Danio rerio rpl14 (Large ribosomal subunit protein eL14) [A8E526]

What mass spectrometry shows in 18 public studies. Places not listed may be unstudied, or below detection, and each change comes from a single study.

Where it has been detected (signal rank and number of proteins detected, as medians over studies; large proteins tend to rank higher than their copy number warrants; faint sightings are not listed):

endothelial cells  no. 81 of 2000 (1 study)
larval trunk  no. 160 of 5700 (1 study)
PAC2 cells  no. 180 of 6400 (1 study)
embryo  no. 130 of 1500 (3 studies, 120 to 260)
liver  no. 240 of 3000 (2 studies, 220 to 270)
larva  no. 300 of 3700 (2 studies, 110 to 500)
atrium  no. 650 of 5300 (1 study)
ventricle  no. 630 of 5000 (1 study)
gut  no. 210 of 480 (1 study)
testis  no. 390 of 1100 (1 study)
gastrointestinal tract  no. 560 of 1700 (1 study)
sperm  no. 1100 of 4700 (1 study)
heart  no. 780 of 1200 (1 study)
eye  no. 1200 of 2700 (1 study)

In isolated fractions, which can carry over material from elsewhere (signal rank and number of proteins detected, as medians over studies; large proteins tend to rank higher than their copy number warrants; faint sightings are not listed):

lens, cortex  no. 150 of 1600 (1 study)
lens, nucleus  no. 250 of 1500 (1 study)

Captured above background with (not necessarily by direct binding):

fully decellularized vs native whole ventricles — ventricles of adult zebrafish hearts — quantified only in fully decellularized (n=3)

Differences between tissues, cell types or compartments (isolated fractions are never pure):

lens nucleus vs lens cortex — lens of adult wild-type AB zebrafish — 1.9x lower (n=3)